BZW1 Basic leucine zipper and W2 domains 1, Chlorocebus sabaeus [A0A0D9REY7]

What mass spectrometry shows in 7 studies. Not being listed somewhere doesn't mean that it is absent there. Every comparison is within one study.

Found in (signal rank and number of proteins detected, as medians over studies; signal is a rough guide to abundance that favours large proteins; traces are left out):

- Vero E6 cells (Chlorocebus sabaeus with Severe acute respiratory syndrome coronavirus 2)  no. 500 of 2900 (6 studies, 280 to 1500)
- COS-7 cells  no. 1200 of 7900 (1 study)
- Vero E6 cells  no. 1100 of 5100 (2 studies, 840 to 1400)